**Pyridoxine**

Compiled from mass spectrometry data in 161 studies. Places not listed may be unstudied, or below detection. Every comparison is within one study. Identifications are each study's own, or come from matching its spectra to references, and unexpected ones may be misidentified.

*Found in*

- infected red blood cells (Plasmodium falciparum with Homo sapiens) [9 studies]
- K562 cells (Homo sapiens) [7 studies]
- feces (Mus musculus) [7 studies]
- cecal contents (Mus musculus) [7 studies]
- urine (Homo sapiens) [6 studies]
- feces (Homo sapiens) [6 studies]
- blood serum (Homo sapiens) [4 studies]
- liver (Mus musculus) [4 studies]
- feces (microbial community with Homo sapiens) [4 studies]
- blood plasma (Homo sapiens) [3 studies]
- left ventricle (Homo sapiens) [3 studies]
- skeletal muscle (Bos taurus) [2 studies]
- red blood cells (Homo sapiens) [2 studies]
- U2OS cells (Homo sapiens) [2 studies]
- right ventricle (Homo sapiens) [2 studies]
- MDA-MB-231 cells (Homo sapiens) [2 studies]
- HEK293 cells (Homo sapiens) [2 studies]
- CD8+ T cells (Mus musculus) [2 studies]
- heart (Mus musculus) [2 studies]
- cerebrospinal fluid (Mus musculus) [2 studies]
- cultured cells (Saccharomyces cerevisiae) [2 studies]
- edible part (Allium cepa) [1 study]
- edible part (Beta vulgaris) [1 study]
- L1 larva (Caenorhabditis elegans) [1 study]
- cultured cells (Candida albicans) [1 study]
- feces (Canis lupus familiaris) [1 study]
- edible part (Capsicum annuum) [1 study]
- protonema (Ceratodon purpureus) [1 study]
- feces (Ceratotherium simum simum) [1 study]
- fruit (Cormus domestica) [1 study]
- mother bulb (Corydalis yanhusuo) [1 study]
- son bulb (Corydalis yanhusuo) [1 study]
- plant tissue (Cycas revoluta) [1 study]
- liver (Danio rerio) [1 study]
- fruit (Eriobotrya japonica) [1 study]
- edible part (Fragaria x ananassa) [1 study]
- edible part (Glycine max) [1 study]
- cultured cells (Haemophilus influenzae) [1 study]
- latex (Hevea brasiliensis) [1 study]
- stool (Homo sapiens) [1 study]
- pancreas (Homo sapiens) [1 study]
- melanoma cells (Homo sapiens) [1 study]
- BeWo cells (Homo sapiens) [1 study]
- pluripotent stem cells (Homo sapiens) [1 study]
- induced neurons (Homo sapiens) [1 study]
- OVCAR-8 cells (Homo sapiens) [1 study]
- HT-29 cells (Homo sapiens) [1 study]
- liver (Homo sapiens) [1 study]
- HOG cells (Homo sapiens) [1 study]
- fallopian tube epithelial cells (Homo sapiens) [1 study]
- ovarian cancer cells (Homo sapiens) [1 study]
- amniotic fluid (Homo sapiens) [1 study]
- peripheral blood mononuclear cells (Homo sapiens) [1 study]
- tumor-associated myeloid cells (Homo sapiens) [1 study]
- colorectal cancer cells (Homo sapiens) [1 study]
- JHOC-5 cells (Homo sapiens) [1 study]
- skin-derived cells (Homo sapiens) [1 study]
- BT-474 cells (Homo sapiens) [1 study]
- CAL-120 cells (Homo sapiens) [1 study]
- HCC1806 cells (Homo sapiens) [1 study]
- Hs 578T cells (Homo sapiens) [1 study]
- MCF7 cells (Homo sapiens) [1 study]
- MDA-MB-468 cells (Homo sapiens) [1 study]
- SUM159PT cells (Homo sapiens) [1 study]
- pulmonary artery smooth muscle cells (Homo sapiens) [1 study]
- T cells (Homo sapiens) [1 study]
- MIA PaCa-2 cells (Homo sapiens) [1 study]
- red blood cells (Homo sapiens with Plasmodium falciparum) [1 study]
- SEM cells (Homo sapiens) [1 study]
- cerebrospinal fluid (Homo sapiens) [1 study]
- HEK293T cells (Homo sapiens) [1 study]
- IMR-90 cells (Homo sapiens) [1 study]
- A549 cells (Homo sapiens) [1 study]
- H1299 cells (Homo sapiens) [1 study]
- A-498 cells (Homo sapiens) [1 study]
- UMRC-2 cells (Homo sapiens) [1 study]
- UMRC-6 cells (Homo sapiens) [1 study]
- right atrium (Homo sapiens) [1 study]
- cerebellum (Homo sapiens) [1 study]
- lymphoblastoid cell lines (Homo sapiens) [1 study]
- iPSC-derived neural progenitor cells (Homo sapiens) [1 study]
- iPSC-derived forebrain neurons (Homo sapiens) [1 study]
- NALM-6 cells (Homo sapiens) [1 study]
- REH cells (Homo sapiens) [1 study]
- glioma stem cells (Homo sapiens) [1 study]
- plant tissue (Illicium henryi) [1 study]
- edible part (Lactuca sativa) [1 study]
- apple cider (Malus domestica) [1 study]
- edible part (Malus domestica) [1 study]
- plant tissue (Manihot esculenta) [1 study]
- cecal contents (Mesocricetus auratus) [1 study]
- gut (Mus musculus) [1 study]
- duodenum content (Mus musculus) [1 study]
- small intestinal content (Mus musculus) [1 study]
- induced pluripotent stem cells (Mus musculus) [1 study]
- embryonic stem cells (Mus musculus) [1 study]
- feces (Mus musculus with Bacteroides acidifaciens) [1 study]
- feces (Mus musculus with Clostridia) [1 study]
- feces (Mus musculus with Escherichia coli) [1 study]
- glioblastoma neurospheres (Mus musculus) [1 study]
- cecal contents (Mus musculus with Clostridioides difficile) [1 study]
- cecal contents (Mus musculus with Bacteroides thetaiotaomicron with Collinsella aerofaciens with Eubacterium rectale with Parabacteroides distasonis with Edwardsiella tarda) [1 study]
- cecal contents (Mus musculus with Bacteroides thetaiotaomicron with Collinsella aerofaciens with Eubacterium rectale with Parabacteroides distasonis with Edwardsiella tarda with Clostridium sporogenes) [1 study]
- cecal contents (Mus musculus with Anaerostipes sp.) [1 study]
- cecal contents (Mus musculus with Citrobacter portucalensis) [1 study]
- feces (Mus musculus with Bacteroides thetaiotaomicron with Collinsella aerofaciens with Eubacterium rectale with Parabacteroides distasonis with Edwardsiella tarda) [1 study]
- feces (Mus musculus with Bacteroides thetaiotaomicron with Collinsella aerofaciens with Eubacterium rectale with Parabacteroides distasonis with Edwardsiella tarda with Clostridium sporogenes) [1 study]
- feces (Mus musculus with Anaerostipes sp.) [1 study]
- feces (Mus musculus with Citrobacter portucalensis) [1 study]
- kidney (Mus musculus) [1 study]
- cecum (Mus musculus) [1 study]
- hematopoietic stem and progenitor cells (Mus musculus) [1 study]
- blood plasma (Mus musculus) [1 study]
- intestinal epithelial cells (Mus musculus) [1 study]
- Fh1fl/fl cells (Mus musculus) [1 study]
- Fh1-/- cells (Mus musculus) [1 study]
- kidney epithelial cells (Mus musculus) [1 study]
- cerebral cortex (Mus musculus) [1 study]
- hypothalamus neurons (Mus musculus) [1 study]
- macrophages (Mus musculus) [1 study]
- tumor-associated myeloid cells (Mus musculus) [1 study]
- cecal contents (Mus musculus with Eggerthella lenta) [1 study]
- large intestine contents (Mus musculus) [1 study]
- large intestine contents (Mus musculus with Eggerthella lenta) [1 study]
- small intestine contents (Mus musculus) [1 study]
- small intestine contents (Mus musculus with Eggerthella lenta) [1 study]
- cultured kidney cells (Mus musculus) [1 study]
- MEL cells (Mus musculus) [1 study]
- stomach contents (Mus musculus) [1 study]
- mid small intestine contents (Mus musculus) [1 study]
- colon contents (Mus musculus) [1 study]
- brain (Mus musculus) [1 study]
- lung tumor-derived cell lines (Mus musculus) [1 study]
- MPNST cell lines (Mus musculus) [1 study]
- 3T3-L1 cells (Mus musculus) [1 study]
- astrocytes (Mus musculus) [1 study]
- small cell lung cancer cells (Mus musculus) [1 study]
- T cells (Mus musculus) [1 study]
- edible part (Musa acuminata) [1 study]
- plant tissue (Nerium oleander) [1 study]
- edible part (Ocimum basilicum) [1 study]
- plant tissue (Ormosia hosiei) [1 study]
- flag leaf (Oryza sativa) [1 study]
- leaf (Oryza sativa) [1 study]
- rumen fluid (Ovis aries) [1 study]
- plant tissue (Persicaria chinensis) [1 study]
- edible part (Phaseolus vulgaris) [1 study]
- fruit (Phoenix dactylifera) [1 study]
- plant tissue (Pinellia ternata) [1 study]
- cultured cells (Plasmodium falciparum) [1 study]
- infected red blood cells (Plasmodium falciparum) [1 study]
- cultured cells (Porphyromonas gingivalis) [1 study]
- cultured cells (Prochlorococcus marinus) [1 study]
- cultured cells (Prochlorococcus marinus with Prochlorococcus phage P-SSP7) [1 study]
- edible part (Prunus persica) [1 study]
- edible part (Pyrus communis) [1 study]
- plant tissue (Quercus aliena) [1 study]
- feces (Rattus norvegicus) [1 study]
- brain (Rattus norvegicus) [1 study]
- white adipose tissue (Rattus norvegicus) [1 study]
- urine (Rattus norvegicus) [1 study]
- fruit endocarp (Solanum lycopersicum) [1 study]
- fruit locular tissue (Solanum lycopersicum) [1 study]
- edible part (Solanum lycopersicum) [1 study]
- plant tissue (Solanum nigrum) [1 study]
- edible part (Solanum tuberosum) [1 study]
- mixed tissues (Taxus wallichiana) [1 study]
- plant tissue (Triadica sebifera) [1 study]
- several tissues (Triticum aestivum) [1 study]
- flag leaf (Triticum aestivum) [1 study]
- gut (microbial community with Mus musculus) [1 study]
- cecal contents (microbial community with Mus musculus) [1 study]
- small intestine lumen (microbial community with Homo sapiens) [1 study]
- stool (microbial community with Homo sapiens) [1 study]
- beverage (various beverage source organisms) [1 study]

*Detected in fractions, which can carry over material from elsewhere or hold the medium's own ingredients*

- culture medium (Mus musculus) [3 studies]
- BeWo cells, culture medium (Homo sapiens) [1 study]
- cardiac fibroblasts, culture medium (Homo sapiens) [1 study]
- BT-474 cells, culture medium (Homo sapiens) [1 study]
- CAR-T cells, culture medium (Homo sapiens) [1 study]
- lymphoblastoid cell lines, culture medium (Homo sapiens) [1 study]
- neural progenitor cells, culture medium (Homo sapiens) [1 study]
- C2C12 myotubes, culture medium (Mus musculus) [1 study]
- HL-1 cells, culture medium (Mus musculus) [1 study]
- cultured cells, culture medium (Veillonella parvula) [1 study]
- fermenting apple juice, supernatant (microbial community with Malus domestica) [1 study]
- reactor water, culture medium (microbial community) [1 study]

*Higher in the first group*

- MDI differentiation day 2 vs undifferentiated, in mouse 3T3-L1 cells: 2.9× (n=3)
- MDI differentiation day 4 vs undifferentiated, in mouse 3T3-L1 cells: 2× (n=3)
- day 7 of differentiation vs day 0, control siRNA, in mouse 3T3-L1 cells: 3.5× (n=3)
- conventional microbiota vs germ-free, in cecal contents of adult male Swiss Webster mice: 3.6× (n=3)
- fiber-rich vs fiber-free diet, both germ-free, in cecal contents of germ-free BALB/c mice: quantified only in GF fiber-rich (n=4)
- 14SM colonization vs germ-free, both on fiber-rich diet, in cecal contents of BALB/c mice colonized with a 14-member synthetic human gut microbiota vs cecal contents of germ-free BALB/c mice: 3× (n=4)
- 12 days vs 0 days after inoculation, in spent medium from axenic Phaeodactylum tricornutum cultures: 66× (n=4)
- Clostridia consortium colonization vs germ-free, in feces of germ-free C57BL/6 mice: 1.9× (n=4)
- conventional microbiota vs germ-free, in feces of adult male Swiss Webster mice: 3.9× (n=3)
- Crohn's disease vs healthy controls, in human feces: 2.3× (n=27)
- Altered Schaedler flora colonization vs germ-free, in feces of adult male C57BL/6 mice: 5.6× (n=6)
- specific pathogen free microbiota vs germ-free, in feces of adult male C57BL/6 mice: 8× (n=6)
- anoxia (0.1% O2) vs normoxia (21% O2), in human HCT-116 colorectal cancer cells, aqueous-phase metabolite extract: 1.5× (n=10)
- ZY19489 (10x IC50, 2.5 h) vs no drug, in MACS-purified trophozoite-stage Plasmodium falciparum 3D7 infected red blood cells: 1.7× (n=3)
- 1000 nM methotrexate (24 h) vs vehicle, in human K562 cells: 1.7× (n=10)
- SHIN1 (1.25 uM) vs vehicle, both in 2000 nM folic acid, in mouse erythroleukemia (MEL) cells: 2× (n=3)
- maturity period vs expansion period, in mother bulbs of field-grown Corydalis yanhusuo: 2.7× (n=3)
- maturity period vs expansion period, in son bulbs of field-grown Corydalis yanhusuo: 5.2× (n=3)

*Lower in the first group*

- Idh3b siRNA vs control siRNA, day 7 of differentiation, in mouse 3T3-L1 cells: 2.7× (n=3)
- 30 h after C. difficile challenge vs before challenge, in cecal content of cefoperazone-treated adult C57BL/6 mice: 4.7× (n=7)
- 2 h methionine removal vs 0 h (methionine-supplemented), in met6 knockout Saccharomyces cerevisiae CEN.PK cells: 2.1× (n=3)
- high-dose P-SSP7 infection vs no virus, 24 h, in non-axenic Prochlorococcus MED4 cultures with associated heterotrophic bacteria: 1.9× (n=3)
- high-dose P-SSP7 infection vs no virus, 36 h, in non-axenic Prochlorococcus MED4 cultures with associated heterotrophic bacteria: 6× (n=3)
- high-dose P-SSP7 infection vs no virus, 48 h, in non-axenic Prochlorococcus MED4 cultures with associated heterotrophic bacteria: 7.5× (n=3)
- stromal cell conditioned medium vs unconditioned medium, in culture medium conditioned by mouse OP9 stromal cells vs DMEM culture medium incubated without cells: 1.6× (n=5)
- high-cellulose purified diet with 1.9% inulin vs low-fiber purified diet, both with anti-PD-1, in feces of female C57BL/6J mice bearing subcutaneous tumors: 5.1× (n=6)
- high-cellulose purified diet with 8% inulin vs low-fiber purified diet, both with anti-PD-1, in feces of female C57BL/6J mice bearing subcutaneous tumors: 3.8× (n=6)
- atovaquone (10x IC50, 2.5 h) vs untreated, in MACS-purified trophozoite-stage Plasmodium falciparum-infected red blood cells from culture: 2.3× (n=3)
- high-fat diet vs normal chow diet, in liver of adult male and female C57BL/6J mice: 1.8× (n=39)
- malnourished diet vs control isocaloric diet, in small intestinal fecal contents from female C57BL/6 mice: 3.8× (n=4)
- SLC1A1 knockout vs non-targeting control guide, in human UMRC-6 clear cell renal carcinoma cells expressing CRISPR guides: 1.8× (n=3)